# ZMO1631 – TonB-dependent siderophore receptor in Zymomonas mobilis

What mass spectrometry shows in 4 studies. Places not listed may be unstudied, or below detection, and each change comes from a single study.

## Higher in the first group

• cellobiose-adapted growth vs glucose growth [cell pellets of Zymomonas mobilis ZM4 expressing Caulobacter crescentus glycosyl hydrolase GH3]: 12-fold (n=3)
• aerobic vs anaerobic growth, rich medium, growth phase [Zymomonas mobilis ZM4 cells grown in rich medium with glucose]: quantified only in RMG aerobic growth (n=3)
• aerobic vs anaerobic growth, rich medium, stationary phase [Zymomonas mobilis ZM4 cells grown in rich medium with glucose]: quantified only in RMG aerobic stationary (n=3)
• minimal vs rich medium, anaerobic, growth phase [Zymomonas mobilis ZM4 cells grown in minimal medium with glucose vs Zymomonas mobilis ZM4 cells grown in rich medium with glucose]: quantified only in MMG anaerobic growth (n=3)
• minimal vs rich medium, anaerobic, stationary phase [Zymomonas mobilis ZM4 cells grown in minimal medium with glucose vs Zymomonas mobilis ZM4 cells grown in rich medium with glucose]: quantified only in MMG anaerobic stationary (n=3)
• ammonium-limited shift to N2 fixation (1 h) vs ammonium-replete control at 1 h [anaerobic minimal-medium cultures of Zymomonas mobilis ZM4 grown on glucose]: 47-fold (n=2)
• 6 h vs first sample during ammonium-limited shift to N2 fixation [anaerobic minimal-medium cultures of Zymomonas mobilis ZM4 grown on glucose]: 210-fold (n=3)
• 25% hydrolysate vs minimal medium [Zymomonas mobilis ZM4 cultures grown anaerobically]: 12-fold (n=3)
• 50% hydrolysate vs minimal medium [Zymomonas mobilis ZM4 cultures grown anaerobically]: 7.5-fold (n=3)
• 100% hydrolysate vs minimal medium [Zymomonas mobilis ZM4 cultures grown anaerobically]: 2.9-fold (n=3)